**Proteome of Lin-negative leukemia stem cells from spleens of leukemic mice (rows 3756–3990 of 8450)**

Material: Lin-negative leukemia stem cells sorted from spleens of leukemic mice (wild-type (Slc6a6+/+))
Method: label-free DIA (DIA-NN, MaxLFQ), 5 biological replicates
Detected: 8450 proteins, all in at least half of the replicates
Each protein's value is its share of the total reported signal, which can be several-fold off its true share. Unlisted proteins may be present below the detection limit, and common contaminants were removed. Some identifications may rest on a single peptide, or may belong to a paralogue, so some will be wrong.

rank	gene	protein name	amount (ppm)
3756	Yipf3	Protein YIPF3	35
3757	Suds3	Sin3 histone deacetylase corepressor complex component SDS3	35
3758	Atp6v0a2	V-type proton ATPase 116 kDa subunit a 2	35
3759	Armt1	Damage-control phosphatase ARMT1	35
3760	Pheta2	Sesquipedalian-2	35
3761	Wrn	Bifunctional 3'-5' exonuclease/ATP-dependent helicase WRN	35
3762	Abhd17b	Alpha/beta hydrolase domain-containing protein 17B	35
3763	S100a13	Protein S100-A13	35
3764	Pigu	GPI-anchor transamidase component PIGU	35
3765	Atf7	Cyclic AMP-dependent transcription factor ATF-7	35
3766	Smarcad1	SWI/SNF-related matrix-associated actin-dependent regulator of chromatin subfamily A containing DEAD/H box 1	35
3767	Polr1f	DNA-directed RNA polymerase I subunit RPA43	35
3768	Commd5	COMM domain-containing protein 5	35
3769	Ppcs	Phosphopantothenate--cysteine ligase	35
3770	Naa35	N-alpha-acetyltransferase 35, NatC auxiliary subunit	35
3771	Bptf	Bromodomain PHD finger transcription factor	35
3772	Galns	N-acetylgalactosamine-6-sulfatase	35
3773	Rfx1	MHC class II regulatory factor RFX1	35
3774	Znhit6	Box C/D snoRNA protein 1	35
3775	Yrdc	Threonylcarbamoyl-AMP synthase	35
3776	Pter	N-acetyltaurine hydrolase	35
3777	Slu7	Pre-mRNA-splicing factor SLU7	35
3778	Ep400	E1A-binding protein p400	35
3779	Ube2j1	Ubiquitin-conjugating enzyme E2 J1	35
3780	Nrf1	Nuclear respiratory factor 1	35
3781	Dph7	Diphthine methyltransferase	35
3782	Q9CRC3	UPF0235 protein C15orf40 homolog	35
3783	Mapk9	Mitogen-activated protein kinase 9	35
3784	Ptk2b	Protein-tyrosine kinase 2-beta	35
3785	Tcf25	Ribosome quality control complex subunit TCF25	35
3786	Vps51	Vacuolar protein sorting-associated protein 51 homolog	35
3787	Ctdspl2	CTD small phosphatase-like protein 2	35
3788	Vrk3	Serine/threonine-protein kinase VRK3	35
3789	Otulin	Ubiquitin thioesterase otulin	35
3790	Rab22a	Ras-related protein Rab-22A	35
3791	Ube3c	Ubiquitin-protein ligase E3C	35
3792	Polr3a	DNA-directed RNA polymerase subunit	35
3793	Triobp	TRIO and F-actin-binding protein	35
3794	Eif4enif1	Eukaryotic translation initiation factor 4E transporter	35
3795	Atp2b1	Plasma membrane calcium-transporting ATPase 1	34
3796	Ccdc134	Coiled-coil domain-containing protein 134	34
3797	Stau1	Double-stranded RNA-binding protein Staufen homolog 1	34
3798	Irf2bpl	Probable E3 ubiquitin-protein ligase IRF2BPL	34
3799	Tph1	Tryptophan 5-hydroxylase 1	34
3800	Eya3	Protein phosphatase EYA3	34
3801	Kiaa1549	UPF0606 protein KIAA1549	34
3802	Actr1b	Beta-centractin	34
3803	Cd84	SLAM family member 5	34
3804	Ankh	Mineralization regulator ANKH	34
3805	Epn1	Epsin-1	34
3806	Prkca	Protein kinase C alpha type	34
3807	Twnk	Twinkle mtDNA helicase	34
3808	Stx4	Syntaxin-4	34
3809	Fyttd1	UAP56-interacting factor	34
3810	Slc2a1	Solute carrier family 2, facilitated glucose transporter member 1	34
3811	Setd3	Actin-histidine N-methyltransferase	34
3812	Helb	DNA helicase B	34
3813	Acsf3	Malonate--CoA ligase ACSF3, mitochondrial	34
3814	Chid1	Chitinase domain-containing protein 1	34
3815	Cuedc2	CUE domain-containing protein 2	34
3816	Dna2	DNA replication ATP-dependent helicase/nuclease DNA2	34
3817	Med17	Mediator of RNA polymerase II transcription subunit 17	34
3818	Hmgcs1	Hydroxymethylglutaryl-CoA synthase, cytoplasmic	34
3819	Brat1	Integrator complex assembly factor BRAT1	34
3820	Nqo2	Ribosyldihydronicotinamide dehydrogenase [quinone]	34
3821	Serpina1a/Serpina1c	Alpha-1-antitrypsin 1-1	34
3822	Wdr89	WD repeat-containing protein 89	34
3823	Plekhg3	Pleckstrin homology domain-containing family G member 3	34
3824	Exoc8	Exocyst complex component 8	34
3825	Use1	Vesicle transport protein USE1	34
3826	Gpalpp1	GPALPP motifs-containing protein 1	34
3827	Gins3	DNA replication complex GINS protein PSF3	34
3828	Arhgap9	ArhGAP9	34
3829	Exoc6	Exocyst complex component 6	34
3830	Tent4b	Terminal nucleotidyltransferase 4B	34
3831	Orc3	Origin recognition complex subunit 3	34
3832	Gfer	FAD-linked sulfhydryl oxidase ALR	34
3833	Mrpl55	Large ribosomal subunit protein mL55	34
3834	Dgcr8	Microprocessor complex subunit DGCR8	34
3835	Hpn	Serine protease hepsin	34
3836	Fastkd2	FAST kinase domain-containing protein 2, mitochondrial	34
3837	Pofut1	GDP-fucose protein O-fucosyltransferase 1	34
3838	Ighg2c	Immunoglobulin heavy constant gamma 2C	34
3839	Parg	Poly(ADP-ribose) glycohydrolase	34
3840	Capn2	Calpain-2 catalytic subunit	34
3841	Card9	Caspase recruitment domain-containing protein 9	34
3842	Mef2c	Myocyte-specific enhancer factor 2C	34
3843	Mpp7	MAGUK p55 subfamily member 7	34
3844	Vps35l	VPS35 endosomal protein-sorting factor-like	34
3845	Crot	Peroxisomal carnitine O-octanoyltransferase	34
3846	Mlh1	DNA mismatch repair protein Mlh1	34
3847	Uqcc5	Ubiquinol-cytochrome c reductase complex assembly factor 5	34
3848	Cnot11	CCR4-NOT transcription complex subunit 11	34
3849	Tcf20	Transcription factor 20	34
3850	Dcaf11	DDB1- and CUL4-associated factor 11	34
3851	Dnajc15	DnaJ homolog subfamily C member 15	34
3852	Ube2s	Ubiquitin-conjugating enzyme E2 S	34
3853	Uimc1	BRCA1-A complex subunit RAP80	34
3854	Gpsm1	G-protein-signaling modulator 1	34
3855	Mtf2	Metal-response element-binding transcription factor 2	34
3856	Otud6b	Deubiquitinase OTUD6B	34
3857	Eaf1	ELL-associated factor 1	34
3858	Setx	Probable helicase senataxin	34
3859	Mrps14	Small ribosomal subunit protein uS14m	34
3860	Naa12	N(alpha)-acetyltransferase 12, NatA catalytic subunit	34
3861	Stfa2	Stefin-2	34
3862	Stk26	Serine/threonine-protein kinase 26	34
3863	Tle3	Transducin-like enhancer protein 3	34
3864	Pole	DNA polymerase epsilon catalytic subunit A	34
3865	Alkbh8	tRNA (carboxymethyluridine(34)-5-O)-methyltransferase ALKBH8	34
3866	Trub1	Pseudouridylate synthase TRUB1	34
3867	Aptx	Aprataxin	34
3868	Sirt6	NAD-dependent protein deacylase sirtuin-6	34
3869	Ube2r2	Ubiquitin-conjugating enzyme E2 R2	34
3870	Shcbp1	SHC SH2 domain-binding protein 1	33
3871	Obi1	ORC ubiquitin ligase 1	33
3872	Morc2a	ATPase MORC2A	33
3873	Ecd	Protein ecdysoneless homolog	33
3874	Maob	Amine oxidase [flavin-containing] B	33
3875	Tnrc6c	Trinucleotide repeat-containing gene 6C protein	33
3876	Fli1	Friend leukemia integration 1 transcription factor	33
3877	Trmt11	tRNA (guanine(10)-N(2))-methyltransferase TRMT11	33
3878	Brox	BRO1 domain-containing protein BROX	33
3879	Myh1	Myosin-1	33
3880	Cog2	Conserved oligomeric Golgi complex subunit 2	33
3881	Ube2b	Ubiquitin-conjugating enzyme E2 B	33
3882	Hltf	Helicase-like transcription factor	33
3883	Emc3	ER membrane protein complex subunit 3	33
3884	Ubn2	Ubinuclein-2	33
3885	Galk2	N-acetylgalactosamine kinase	33
3886	Igkc	Immunoglobulin kappa constant	33
3887	Zfand1	AN1-type zinc finger protein 1	33
3888	Nrbp1	Nuclear receptor-binding protein	33
3889	Gnl1	Guanine nucleotide-binding protein-like 1	33
3890	Atrip	ATR-interacting protein	33
3891	Gmeb2	Glucocorticoid modulatory element-binding protein 2	33
3892	Oas3	2'-5'-oligoadenylate synthase 3	33
3893	Q91V76	Ester hydrolase C11orf54 homolog	33
3894	Eral1	GTPase Era, mitochondrial	33
3895	Wdr44	WD repeat-containing protein 44	33
3896	Prss34	Mast cell protease-11	33
3897	Pus7l	Pseudouridylate synthase PUS7L	33
3898	Trim14	Tripartite motif-containing protein 14	33
3899	Ttc38	Tetratricopeptide repeat protein 38	33
3900	Stam	Signal transducing adapter molecule 1	33
3901	Lsp1	Lymphocyte-specific protein 1	33
3902	Polr3c	DNA-directed RNA polymerase III subunit RPC3	33
3903	Znf598	E3 ubiquitin-protein ligase ZNF598	33
3904	Man2a2	Alpha-mannosidase 2x	33
3905	Isca2	Iron-sulfur cluster assembly 2 homolog, mitochondrial	33
3906	Os9	Protein OS-9	33
3907	Heatr5b	HEAT repeat-containing protein 5B	33
3908	Phf2	Lysine-specific demethylase PHF2	33
3909	Diablo	Diablo IAP-binding mitochondrial protein	33
3910	Rwdd4	RWD domain-containing protein 4	33
3911	Tmem147	BOS complex subunit TMEM147	33
3912	Pxmp4	Peroxisomal membrane protein 4	33
3913	Med14	Mediator of RNA polymerase II transcription subunit 14	33
3914	Ak1	Adenylate kinase isoenzyme 1	33
3915	Ntan1	Protein N-terminal asparagine amidohydrolase	33
3916	Mrpl53	Large ribosomal subunit protein mL53	33
3917	Grk6	G protein-coupled receptor kinase 6	33
3918	Nufip1	FMR1-interacting protein NUFIP1	33
3919	Pi4ka	Phosphatidylinositol 4-kinase alpha	33
3920	Jmy	Junction-mediating and -regulatory protein	33
3921	Timeless	Protein timeless homolog	33
3922	Pstpip2	Proline-serine-threonine phosphatase-interacting protein 2	33
3923	Eif4e2	Eukaryotic translation initiation factor 4E type 2	33
3924	Strn3	Striatin-3	33
3925	Kdm2a	Lysine-specific demethylase 2A	33
3926	Micall2	MICAL-like protein 2	33
3927	Spag9	C-Jun-amino-terminal kinase-interacting protein 4	33
3928	Nceh1	Neutral cholesterol ester hydrolase 1	33
3929	Cenph	Centromere protein H	33
3930	Atp6ap2	Renin receptor	33
3931	Pla2g12a	Group XIIA secretory phospholipase A2	33
3932	Rnase4	Ribonuclease 4	33
3933	Pmvk	Phosphomevalonate kinase	33
3934	Coq4	Ubiquinone biosynthesis protein COQ4 homolog, mitochondrial	33
3935	Dennd10	DENN domain-containing protein 10	33
3936	Homer3	Homer protein homolog 3	33
3937	Gfm2	Ribosome-releasing factor 2, mitochondrial	33
3938	Ppp4r3b	Serine/threonine-protein phosphatase 4 regulatory subunit 3B	33
3939	Pik3c3	Phosphatidylinositol 3-kinase catalytic subunit type 3	33
3940	Xdh	Xanthine dehydrogenase/oxidase	33
3941	Prcc	Papillary Renal Cell carcinoma (Translocation-associated)	32
3942	Lemd3	Inner nuclear membrane protein Man1	32
3943	Zfp971	Zinc finger protein 971	32
3944	Foxp1	Forkhead box protein P1	32
3945	Mllt1	Btk-PH-domain binding protein	32
3946	Cir1	Corepressor interacting with RBPJ 1	32
3947	Apoe	Apolipoprotein E	32
3948	Utp23	rRNA-processing protein UTP23 homolog	32
3949	Hycc1	Hyccin	32
3950	Kat8	Histone acetyltransferase KAT8	32
3951	Runx3	Runt-related transcription factor 3	32
3952	Gnpat	Dihydroxyacetone phosphate acyltransferase	32
3953	Mccc2	Methylcrotonoyl-CoA carboxylase beta chain, mitochondrial	32
3954	Bcas2	Pre-mRNA-splicing factor SPF27	32
3955	Rint1	RAD50-interacting protein 1	32
3956	Dcaf7	DDB1- and CUL4-associated factor 7	32
3957	Nsun5	28S rRNA (cytosine-C(5))-methyltransferase	32
3958	Acbd3	Golgi resident protein GCP60	32
3959	Dock5	Dedicator of cytokinesis protein 5	32
3960	Arap3	Arf-GAP with Rho-GAP domain, ANK repeat and PH domain-containing protein 3	32
3961	Trappc2l	Trafficking protein particle complex subunit 2-like protein	32
3962	Fam210a	Protein FAM210A	32
3963	Bub1b	Mitotic checkpoint serine/threonine-protein kinase BUB1 beta	32
3964	Q8VE95	UPF0598 protein C8orf82 homolog	32
3965	Ercc6l	DNA excision repair protein ERCC-6-like	32
3966	Nmral1	NmrA-like family domain-containing protein 1	32
3967	Sars2	Serine--tRNA ligase, mitochondrial	32
3968	Tyw1	S-adenosyl-L-methionine-dependent tRNA 4-demethylwyosine synthase TYW1	32
3969	Cracd	Capping protein-inhibiting regulator of actin dynamics	32
3970	Cfap298	Cilia- and flagella-associated protein 298	32
3971	Anln	Anillin	32
3972	Tdg	G/T mismatch-specific thymine DNA glycosylase	32
3973	Phf14	PHD finger protein 14	32
3974	Ubr2	E3 ubiquitin-protein ligase UBR2	32
3975	Tmem223	Transmembrane protein 223	32
3976	Dctn4	Dynactin subunit 4	32
3977	Rbm45	RNA-binding protein 45	32
3978	Taf5	Transcription initiation factor TFIID subunit 5	32
3979	Jarid2	Protein Jumonji	32
3980	Des	Desmin	32
3981	Fbxl8	F-box/LRR-repeat protein 8	32
3982	Ankmy2	Ankyrin repeat and MYND domain-containing protein 2	32
3983	Pde5a	cGMP-specific 3',5'-cyclic phosphodiesterase	32
3984	Tmem19	Transmembrane protein 19	32
3985	Gins1	DNA replication complex GINS protein PSF1	32
3986	Kansl1	KAT8 regulatory NSL complex subunit 1	32
3987	Lzic	Protein LZIC	32
3988	Inpp5d	Phosphatidylinositol 3,4,5-trisphosphate 5-phosphatase 1	32
3989	Herc1	HECT and RLD domain-containing E3 ubiquitin protein ligase family member 1	32
3990	Vps39	Vam6/Vps39-like protein	32